# Acylcarnitines in WM47 human melanoma xenografts from mice fed a medium-chain-supplemented ketogenic diet or a control diet

Mice carrying xenografts of WM47, a BRAF-mutant human melanoma line, were moved to a control diet or a ketogenic diet once tumours reached about 100 mm3. The ketogenic diet had a fat to carbohydrate-plus-protein ratio of 8:1, using long-chain triglycerides supplemented with C8 and C10 medium-chain triglycerides, which the liver readily turns into ketone bodies. Harvested tumours were measured with a targeted acylcarnitine assay; acylcarnitines are the carnitine-bound forms in which fatty acids and other acyl groups are moved into mitochondria for oxidation.

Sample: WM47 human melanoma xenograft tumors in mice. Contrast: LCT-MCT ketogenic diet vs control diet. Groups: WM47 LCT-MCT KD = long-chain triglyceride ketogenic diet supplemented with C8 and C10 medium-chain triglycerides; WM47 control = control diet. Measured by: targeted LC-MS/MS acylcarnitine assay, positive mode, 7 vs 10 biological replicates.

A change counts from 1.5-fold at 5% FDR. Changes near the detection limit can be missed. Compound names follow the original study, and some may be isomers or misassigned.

Of 28 compounds compared, 2 were higher and none lower in “WM47 LCT-MCT KD” than in “WM47 control”.

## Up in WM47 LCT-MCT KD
Metabolite	Fold	Same direction in	q
CAR 4:0;OH	4.6×	7/7	5e-10
CAR DC5:0;3Me	1.6×	7/7	0.0009

The larger rise is in hydroxybutyrylcarnitine (CAR 4:0;OH), which is largely the carnitine ester of 3-hydroxybutyrate, the main ketone body, so it fits the state of ketosis the diet is meant to induce. 3-Methylglutarylcarnitine, linked to leucine breakdown and ketone body synthesis via HMG-CoA, rises more modestly. The tumours contain mouse stroma and blood, so part of these changes may reflect the host's circulating metabolites, not the melanoma cells themselves.